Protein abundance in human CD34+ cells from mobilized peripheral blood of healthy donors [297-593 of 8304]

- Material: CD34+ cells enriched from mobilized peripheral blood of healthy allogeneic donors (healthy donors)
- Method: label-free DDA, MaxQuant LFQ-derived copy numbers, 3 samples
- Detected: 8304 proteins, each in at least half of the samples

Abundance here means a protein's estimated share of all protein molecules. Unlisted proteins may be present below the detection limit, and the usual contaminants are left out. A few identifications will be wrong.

T-complex protein 1 subunit delta (CCT4): 48 ppm; Splicing factor, proline- and glutamine-rich (SFPQ): 48 ppm; Non-histone chromosomal protein HMG-14 (HMGN1): 48 ppm; Serine/arginine-rich splicing factor 7 (SRSF7): 48 ppm; T-complex protein 1 subunit gamma (CCT3): 48 ppm; Bifunctional phosphoribosylaminoimidazole carboxylase/phosphoribosylaminoimidazole succinocarboxamide synthetase (PAICS): 48 ppm; Large ribosomal subunit protein eL28 (RPL28): 48 ppm; Non-selective voltage-gated ion channel VDAC3 (VDAC3): 48 ppm; U6 snRNA-associated Sm-like protein LSm8 (LSM8): 48 ppm; Dolichyl-diphosphooligosaccharide--protein glycosyltransferase subunit 1 (RPN1): 47 ppm; Interleukin enhancer-binding factor 2 (ILF2): 47 ppm; Matrin-3 (MATR3): 46 ppm; Far upstream element-binding protein 2 (KHSRP): 46 ppm; Large ribosomal subunit protein eL33 (RPL35A): 46 ppm; Cytosolic non-specific dipeptidase (CNDP2): 46 ppm; ATP synthase F(1) complex subunit delta, mitochondrial (ATP5F1D): 46 ppm; Delta(3,5)-Delta(2,4)-dienoyl-CoA isomerase, mitochondrial (ECH1): 46 ppm; Protein S100-A10 (S100A10): 46 ppm; Cytochrome c oxidase subunit 5A, mitochondrial (COX5A): 46 ppm; Small ribosomal subunit protein eS26 (RPS26): 46 ppm; S-formylglutathione hydrolase (ESD): 46 ppm; Enhancer of rudimentary homolog (ERH): 45 ppm; Large ribosomal subunit protein eL20 (RPL18A): 45 ppm; Trifunctional enzyme subunit alpha, mitochondrial (HADHA): 45 ppm.
Proteasome subunit alpha type-5 (PSMA5): 45 ppm; Sorcin (SRI): 45 ppm; Large ribosomal subunit protein uL3 (RPL3): 45 ppm; RNA-binding protein Raly (RALY): 45 ppm; Small ribosomal subunit protein uS8 (RPS15A): 44 ppm; Histone H1.10 (H1-10): 44 ppm; Glutathione peroxidase 1 (GPX1): 44 ppm; Heterogeneous nuclear ribonucleoprotein H3 (HNRNPH3): 44 ppm; Enoyl-CoA hydratase, mitochondrial (ECHS1): 44 ppm; Large ribosomal subunit protein eL19 (RPL19): 44 ppm; F-actin-capping protein subunit alpha-1 (CAPZA1): 43 ppm; Serine/arginine-rich splicing factor 9 (SRSF9): 43 ppm; Cytochrome b-c1 complex subunit 8 (UQCRQ): 42 ppm; Ras-related protein Rap-1b (RAP1B): 42 ppm; Small ribosomal subunit protein eS4, Y isoform 1 (RPS4Y1): 42 ppm; Elongation factor 1-beta (EEF1B2): 42 ppm; Cathepsin D (CTSD): 42 ppm; Carbonyl reductase [NADPH] 1 (CBR1): 42 ppm; Serine/threonine-protein phosphatase PP1-alpha catalytic subunit (PPP1CA): 42 ppm; DNA replication licensing factor MCM3 (MCM3): 42 ppm; Rab GDP dissociation inhibitor beta (GDI2): 41 ppm; Ubiquitin-like protein NEDD8 (NEDD8): 41 ppm; Putative hydrolase DDAH2 (DDAH2): 41 ppm; Large ribosomal subunit protein eL32 (RPL32): 41 ppm.
Neutral alpha-glucosidase AB (GANAB): 41 ppm; Lamin-B2 (LMNB2): 41 ppm; Glutamine amidotransferase-like class 1 domain-containing protein 3, mitochondrial (GATD3): 41 ppm; Probable ATP-dependent RNA helicase DDX5 (DDX5): 41 ppm; Actin-related protein 2/3 complex subunit 2 (ARPC2): 40 ppm; RNA transcription, translation and transport factor protein (RTRAF): 40 ppm; Far upstream element-binding protein 1 (FUBP1): 39 ppm; Proteasome subunit alpha type-6 (PSMA6): 39 ppm; 3-hydroxyacyl-CoA dehydrogenase type-2 (HSD17B10): 39 ppm; Heterogeneous nuclear ribonucleoprotein F (HNRNPF): 39 ppm; Proliferation-associated protein 2G4 (PA2G4): 39 ppm; ATP synthase peripheral stalk subunit OSCP, mitochondrial (ATP5PO): 39 ppm; T-complex protein 1 subunit alpha (TCP1): 39 ppm; NADH-cytochrome b5 reductase 3 (CYB5R3): 39 ppm; T-complex protein 1 subunit beta (CCT2): 39 ppm; U6 snRNA-associated Sm-like protein LSm6 (LSM6): 38 ppm; F-actin-capping protein subunit alpha-2 (CAPZA2): 38 ppm; Small ribosomal subunit protein eS17 (RPS17): 38 ppm; LIM and SH3 domain protein 1 (LASP1): 38 ppm; Catechol O-methyltransferase (COMT): 38 ppm; Glutamate dehydrogenase 1, mitochondrial (GLUD1): 38 ppm; S-phase kinase-associated protein 1 (SKP1): 38 ppm; Glucose-6-phosphate isomerase (GPI): 38 ppm; Palmitoyl-protein thioesterase ABHD10, mitochondrial (ABHD10): 37 ppm.
Deoxyuridine 5'-triphosphate nucleotidohydrolase, mitochondrial (DUT): 37 ppm; Cytochrome c oxidase subunit 7A2, mitochondrial (COX7A2): 37 ppm; Aconitate hydratase, mitochondrial (ACO2): 37 ppm; Actin-related protein 2/3 complex subunit 5 (ARPC5): 37 ppm; Elongation factor 1-gamma (EEF1G): 37 ppm; Large ribosomal subunit protein uL29 (RPL35): 37 ppm; 14-3-3 protein gamma (YWHAG): 37 ppm; Heterogeneous nuclear ribonucleoprotein A/B (HNRNPAB): 37 ppm; Y-box-binding protein 1 (YBX1): 37 ppm; Myosin light chain 6B (MYL6B): 37 ppm; WD repeat-containing protein 1 (WDR1): 37 ppm; ATP synthase F(0) complex subunit f, mitochondrial (ATP5MF): 36 ppm; ATP-dependent RNA helicase A (DHX9): 36 ppm; Stress-induced-phosphoprotein 1 (STIP1): 36 ppm; D-3-phosphoglycerate dehydrogenase (PHGDH): 36 ppm; Aldo-keto reductase family 1 member B1 (AKR1B1): 36 ppm; Eukaryotic translation initiation factor 4H (EIF4H): 36 ppm; 2,4-dienoyl-CoA reductase [(3E)-enoyl-CoA-producing], mitochondrial (DECR1): 36 ppm; Cytochrome b-c1 complex subunit 7 (UQCRB): 35 ppm; Chromobox protein homolog 5 (CBX5): 35 ppm; Glyoxalase domain-containing protein 4 (GLOD4): 35 ppm; Citrate synthase, mitochondrial (CS): 35 ppm; Fructose-bisphosphate aldolase C (ALDOC): 35 ppm; Lamina-associated polypeptide 2, isoform alpha (TMPO): 35 ppm.
Aldehyde dehydrogenase, mitochondrial (ALDH2): 35 ppm; Protein CutA (CUTA): 35 ppm; Probable ATP-dependent RNA helicase DDX17 (DDX17): 35 ppm; DNA replication licensing factor MCM6 (MCM6): 35 ppm; 14-3-3 protein eta (YWHAH): 35 ppm; Alpha-endosulfine (ENSA): 34 ppm; Large ribosomal subunit protein uL6 (RPL9): 34 ppm; Tropomyosin alpha-4 chain (TPM4): 34 ppm; Heterogeneous nuclear ribonucleoprotein U-like protein 2 (HNRNPUL2): 34 ppm; T-complex protein 1 subunit eta (CCT7): 34 ppm; Replication protein A 14 kDa subunit (RPA3): 34 ppm; CCHC-type zinc finger nucleic acid binding protein (CNBP): 34 ppm; Bifunctional purine biosynthesis protein ATIC (ATIC): 34 ppm; Nuclear autoantigenic sperm protein (NASP): 34 ppm; Parathymosin (PTMS): 34 ppm; C-1-tetrahydrofolate synthase, cytoplasmic (MTHFD1): 34 ppm; Transformer-2 protein homolog beta (TRA2B): 33 ppm; Small nuclear ribonucleoprotein-associated proteins B and B' (SNRPB): 33 ppm; HLA class II histocompatibility antigen, DR alpha chain (HLA-DRA): 33 ppm; Proteasome subunit alpha type-3 (PSMA3): 33 ppm; Histone-binding protein RBBP4 (RBBP4): 33 ppm; U6 snRNA-associated Sm-like protein LSm4 (LSM4): 33 ppm; Protein RCC2 (RCC2): 33 ppm; Tubulin-specific chaperone A (TBCA): 33 ppm.
Glucosidase 2 subunit beta (PRKCSH): 33 ppm; Translin (TSN): 33 ppm; Ran-specific GTPase-activating protein (RANBP1): 33 ppm; T-complex protein 1 subunit epsilon (CCT5): 33 ppm; NPC intracellular cholesterol transporter 2 (NPC2): 33 ppm; Guanine nucleotide-binding protein G(I)/G(S)/G(O) subunit gamma-5 (GNG5): 33 ppm; Solute carrier family 25 member 3 (SLC25A3): 33 ppm; PHD finger-like domain-containing protein 5A (PHF5A): 32 ppm; Cytochrome c oxidase subunit 7B, mitochondrial (COX7B): 32 ppm; Actin-related protein 2/3 complex subunit 3 (ARPC3): 32 ppm; Translationally-controlled tumor protein (TPT1): 32 ppm; Peptidyl-prolyl cis-trans isomerase FKBP5 (FKBP5): 32 ppm; Fascin (FSCN1): 32 ppm; Importin subunit beta-1 (KPNB1): 32 ppm; Selenoprotein H (SELENOH): 32 ppm; Inorganic pyrophosphatase (PPA1): 32 ppm; DNA replication licensing factor MCM5 (MCM5): 32 ppm; Adenosylhomocysteinase (AHCY): 32 ppm; Hypoxanthine-guanine phosphoribosyltransferase (HPRT1): 32 ppm; Leukotriene A-4 hydrolase (LTA4H): 32 ppm; Ras-related protein Rab-15 (RAB15): 32 ppm; Cyclin-dependent kinase 6 (CDK6): 31 ppm; Aspartate aminotransferase, mitochondrial (GOT2): 31 ppm; Tyrosine-protein phosphatase non-receptor type 6 (PTPN6): 31 ppm.
Aspartate--tRNA ligase, cytoplasmic (DARS1): 31 ppm; Splicing factor 3B subunit 6 (SF3B6): 31 ppm; Annexin A4 (ANXA4): 31 ppm; Cytochrome b-c1 complex subunit Rieske, mitochondrial (UQCRFS1): 31 ppm; Prelamin-A/C (LMNA): 31 ppm; Actin-related protein 2/3 complex subunit 1B (ARPC1B): 31 ppm; Heterogeneous nuclear ribonucleoprotein Q (SYNCRIP): 31 ppm; Hematopoietic lineage cell-specific protein (HCLS1): 31 ppm; Cleavage and polyadenylation specificity factor subunit 5 (NUDT21): 31 ppm; Heterochromatin protein 1-binding protein 3 (HP1BP3): 31 ppm; Ras-related protein Rab-14 (RAB14): 30 ppm; RuvB-like 1 (RUVBL1): 30 ppm; Tyrosine--tRNA ligase, cytoplasmic (YARS1): 30 ppm; Inorganic pyrophosphatase 2, mitochondrial (PPA2): 30 ppm; Lactoylglutathione lyase (GLO1): 30 ppm; Protein-L-isoaspartate(D-aspartate) O-methyltransferase (PCMT1): 30 ppm; PRA1 family protein 3 (ARL6IP5): 30 ppm; Fumarate hydratase, mitochondrial (FH): 30 ppm; SAP domain-containing ribonucleoprotein (SARNP): 30 ppm; Hydroxyacyl-coenzyme A dehydrogenase, mitochondrial (HADH): 30 ppm; Proteasome subunit beta type-1 (PSMB1): 30 ppm; Flavin reductase (NADPH) (BLVRB): 30 ppm; Glutathione S-transferase kappa 1 (GSTK1): 30 ppm; Proteasome subunit beta type-9 (PSMB9): 29 ppm.
Alcohol dehydrogenase class-3 (ADH5): 29 ppm; dCTP pyrophosphatase 1 (DCTPP1): 29 ppm; Translocator protein (TSPO): 29 ppm; ATP-dependent RNA helicase DDX1 (DDX1): 29 ppm; Large ribosomal subunit protein eL42 (RPL36A): 29 ppm; Ubiquitin-conjugating enzyme E2 variant 1 (UBE2V1): 29 ppm; PC4 and SFRS1-interacting protein (PSIP1): 29 ppm; Peptidyl-prolyl cis-trans isomerase FKBP4 (FKBP4): 29 ppm; U6 snRNA-associated Sm-like protein LSm7 (LSM7): 29 ppm; Putative protein-lysine deacylase ABHD14B (ABHD14B): 29 ppm; THO complex subunit 4 (ALYREF): 29 ppm; ATP synthase peripheral stalk subunit b, mitochondrial (ATP5PB): 29 ppm; Isocitrate dehydrogenase [NADP] cytoplasmic (IDH1): 29 ppm; ELAV-like protein 1 (ELAVL1): 28 ppm; Fermitin family homolog 3 (FERMT3): 28 ppm; Tumor protein D54 (TPD52L2): 28 ppm; Very long-chain specific acyl-CoA dehydrogenase, mitochondrial (ACADVL): 28 ppm; Talin-1 (TLN1): 28 ppm; Serine/threonine-protein phosphatase 2A 65 kDa regulatory subunit A alpha isoform (PPP2R1A): 28 ppm; Dolichyl-diphosphooligosaccharide--protein glycosyltransferase subunit DAD1 (DAD1): 28 ppm; ATP synthase F(1) complex subunit epsilon, mitochondrial (ATP5F1E/ATP5F1EP2): 28 ppm; DNA replication licensing factor MCM7 (MCM7): 28 ppm; Large ribosomal subunit protein eL24 (RPL24): 28 ppm; Septin-7 (SEPTIN7): 28 ppm.
Elongation factor 1-delta (EEF1D): 28 ppm; Translocon-associated protein subunit delta (SSR4): 28 ppm; Cytochrome b-c1 complex subunit 6, mitochondrial (UQCRH): 28 ppm; Nucleosome assembly protein 1-like 1 (NAP1L1): 28 ppm; Serpin B9 (SERPINB9): 27 ppm; Actin-related protein 2 (ACTR2): 27 ppm; Ras-related protein Rab-1B (RAB1B): 27 ppm; DNA replication licensing factor MCM4 (MCM4): 27 ppm; Ubiquitin-fold modifier 1 (UFM1): 27 ppm; Gamma-interferon-inducible protein 16 (IFI16): 27 ppm; Pre-mRNA-processing factor 19 (PRPF19): 27 ppm; Purine nucleoside phosphorylase (PNP): 27 ppm; Proteasome subunit alpha type-4 (PSMA4): 27 ppm; Eukaryotic translation initiation factor 1A, Y-chromosomal (EIF1AY): 27 ppm; Proteasome subunit beta type-3 (PSMB3): 27 ppm; RuvB-like 2 (RUVBL2): 27 ppm; Septin-2 (SEPTIN2): 27 ppm; Ubiquitin-conjugating enzyme E2 L3 (UBE2L3): 27 ppm; 6-phosphogluconolactonase (PGLS): 27 ppm; Nuclear migration protein nudC (NUDC): 27 ppm; Gelsolin (GSN): 27 ppm; Dolichyl-diphosphooligosaccharide--protein glycosyltransferase subunit 2 (RPN2): 27 ppm; Annexin A7 (ANXA7): 26 ppm; Cytochrome b-c1 complex subunit 2, mitochondrial (UQCRC2): 26 ppm.
Acetyl-CoA acetyltransferase, mitochondrial (ACAT1): 26 ppm; ATP synthase peripheral stalk subunit F6, mitochondrial (ATP5PF): 26 ppm; Filamin-A (FLNA): 26 ppm; Protein transport protein Sec61 subunit beta (SEC61B): 26 ppm; T-complex protein 1 subunit zeta (CCT6A): 26 ppm; 26S proteasome regulatory subunit 10B (PSMC6): 26 ppm; 26S proteasome regulatory subunit 7 (PSMC2): 26 ppm; DnaJ homolog subfamily C member 8 (DNAJC8): 26 ppm; Dihydropyrimidinase-related protein 2 (DPYSL2): 26 ppm; Staphylococcal nuclease domain-containing protein 1 (SND1): 26 ppm; Thioredoxin domain-containing protein 5 (TXNDC5): 26 ppm; U6 snRNA-associated Sm-like protein LSm3 (LSM3): 26 ppm; Eukaryotic initiation factor 4A-III (EIF4A3): 26 ppm; Glucose-6-phosphate 1-dehydrogenase (G6PD): 26 ppm; Four and a half LIM domains protein 1 (FHL1): 25 ppm; Nucleolar protein 58 (NOP58): 25 ppm; Guanine nucleotide-binding protein G(i) subunit alpha-2 (GNAI2): 25 ppm; Programmed cell death protein 4 (PDCD4): 25 ppm; ATP synthase F(1) complex subunit gamma, mitochondrial (ATP5F1C): 25 ppm; EF-hand domain-containing protein D2 (EFHD2): 25 ppm; Y-box-binding protein 3 (YBX3): 25 ppm; Thioredoxin-related transmembrane protein 1 (TMX1): 25 ppm; Cathepsin B (CTSB): 25 ppm; Elongin-B (ELOB): 25 ppm.
Omega-amidase NIT2 (NIT2): 25 ppm; Dihydrolipoyllysine-residue succinyltransferase component of 2-oxoglutarate dehydrogenase complex, mitochondrial (DLST): 25 ppm; Succinate dehydrogenase [ubiquinone] iron-sulfur subunit, mitochondrial (SDHB): 25 ppm; DNA-dependent protein kinase catalytic subunit (PRKDC): 25 ppm; Aldo-keto reductase family 1 member C3 (AKR1C3): 25 ppm; U6 snRNA-associated Sm-like protein LSm2 (LSM2): 25 ppm; Flap endonuclease 1 (FEN1): 25 ppm; Ras GTPase-activating-like protein IQGAP2 (IQGAP2): 25 ppm; Cold-inducible RNA-binding protein (CIRBP): 24 ppm; Splicing factor U2AF 65 kDa subunit (U2AF2): 24 ppm; NSFL1 cofactor p47 (NSFL1C): 24 ppm; Small nuclear ribonucleoprotein E (SNRPE): 24 ppm; Splicing factor U2AF 35 kDa subunit (U2AF1): 24 ppm; Nucleolar protein 56 (NOP56): 24 ppm; U1 small nuclear ribonucleoprotein 70 kDa (SNRNP70): 24 ppm; Pyruvate dehydrogenase E1 component subunit beta, mitochondrial (PDHB): 24 ppm; Vesicle-trafficking protein SEC22b (SEC22B): 24 ppm; Acidic leucine-rich nuclear phosphoprotein 32 family member E (ANP32E): 24 ppm; Protein dpy-30 homolog (DPY30): 24 ppm; KH domain-containing, RNA-binding, signal transduction-associated protein 1 (KHDRBS1): 24 ppm; Growth factor receptor-bound protein 2 (GRB2): 24 ppm; H/ACA ribonucleoprotein complex subunit 1 (GAR1): 24 ppm; Rab GDP dissociation inhibitor alpha (GDI1): 24 ppm; Ragulator complex protein LAMTOR5 (LAMTOR5): 24 ppm.
HLA class I histocompatibility antigen, B alpha chain (HLA-B): 24 ppm; CYFIP-related Rac1 interactor B (CYRIB): 23 ppm; Small nuclear ribonucleoprotein Sm D1 (SNRPD1): 23 ppm; U2 small nuclear ribonucleoprotein B'' (SNRPB2): 23 ppm; Cytosol aminopeptidase (LAP3): 23 ppm; Endoplasmic reticulum resident protein 29 (ERP29): 23 ppm; SRA stem-loop-interacting RNA-binding protein, mitochondrial (SLIRP): 23 ppm; Dolichyl-diphosphooligosaccharide--protein glycosyltransferase 48 kDa subunit (DDOST): 23 ppm; Pyruvate dehydrogenase E1 component subunit alpha, somatic form, mitochondrial (PDHA1): 23 ppm; Lymphocyte-specific protein 1 (LSP1): 23 ppm; ATP synthase F(0) complex subunit 8 (MT-ATP8): 23 ppm; Serpin B6 (SERPINB6): 23 ppm; Endothelial differentiation-related factor 1 (EDF1): 23 ppm; B-cell receptor-associated protein 31 (BCAP31): 23 ppm; Peptidyl-prolyl cis-trans isomerase FKBP3 (FKBP3): 23 ppm; Inosine-5'-monophosphate dehydrogenase 2 (IMPDH2): 23 ppm; Histone deacetylase complex subunit SAP18 (SAP18): 23 ppm; Putative RNA-binding protein Luc7-like 2 (LUC7L2): 23 ppm; MICOS complex subunit MIC19 (CHCHD3): 23 ppm; H/ACA ribonucleoprotein complex subunit 2 (NHP2): 22 ppm; Calcyclin-binding protein (CACYBP): 22 ppm; Ribonuclease inhibitor (RNH1): 22 ppm; Proteasome subunit alpha type-2 (PSMA2): 22 ppm; Polyadenylate-binding protein 1 (PABPC1): 22 ppm.
Perilipin-3 (PLIN3): 22 ppm; Protein disulfide-isomerase A4 (PDIA4): 22 ppm; Prefoldin subunit 6 (PFDN6): 22 ppm; Cytochrome b-c1 complex subunit 1, mitochondrial (UQCRC1): 22 ppm; Rho-related GTP-binding protein RhoG (RHOG): 22 ppm; Leucine-rich PPR motif-containing protein, mitochondrial (LRPPRC): 22 ppm; Ferritin light chain (FTL): 22 ppm; Transcription and mRNA export factor ENY2 (ENY2): 22 ppm; Apoptosis inhibitor 5 (API5): 22 ppm.